**Rhizobium favelukesii cysI, Sulfite reductase (NADPH) protein**

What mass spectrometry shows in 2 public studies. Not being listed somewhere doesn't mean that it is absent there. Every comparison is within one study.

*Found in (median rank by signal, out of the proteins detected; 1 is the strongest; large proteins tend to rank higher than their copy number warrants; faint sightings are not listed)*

  cultured cells  #1800 of 3300 (1 study)

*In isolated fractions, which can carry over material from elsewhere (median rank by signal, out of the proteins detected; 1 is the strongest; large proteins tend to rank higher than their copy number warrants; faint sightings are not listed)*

  cultured cells, membranes  #350 of 2800 (1 study)
  cultured cells, cytosol  #400 of 1800 (1 study)